**Cer 18:2;O2/26:0**

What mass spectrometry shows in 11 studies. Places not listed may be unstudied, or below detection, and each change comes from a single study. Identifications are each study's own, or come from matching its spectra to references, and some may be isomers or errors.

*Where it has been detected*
- blood plasma (Mus musculus); 2 studies
- Angus cells (Canis lupus familiaris); 1 study
- Bliley cells (Canis lupus familiaris); 1 study
- CMT12 cells (Canis lupus familiaris); 1 study
- CMT27 cells (Canis lupus familiaris); 1 study
- OS24 cells (Canis lupus familiaris); 1 study
- Tyler1 cells (Canis lupus familiaris); 1 study
- skeletal muscle (Danio rerio); 1 study
- blood plasma (Homo sapiens); 1 study
- HT-1080 cells (Homo sapiens); 1 study
- brain (Mesocricetus auratus); 1 study
- C2C12 cells (Mus musculus); 1 study
- kidney (Mus musculus); 1 study
- heart (Mus musculus); 1 study
- ear skin (Mus musculus); 1 study
- bone marrow-derived macrophages (Mus musculus); 1 study

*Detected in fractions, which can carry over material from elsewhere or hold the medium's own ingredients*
- kidney cortex, mitochondria (Rattus norvegicus); 1 study

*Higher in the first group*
- Spade vs wild type at 10 weeks [ear skin of mice at 10 weeks of age]: 2.1-fold (n=3)

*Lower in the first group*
- LPS plus IFNγ vs untreated [bone marrow-derived macrophages from mice]: 5.6-fold (n=4)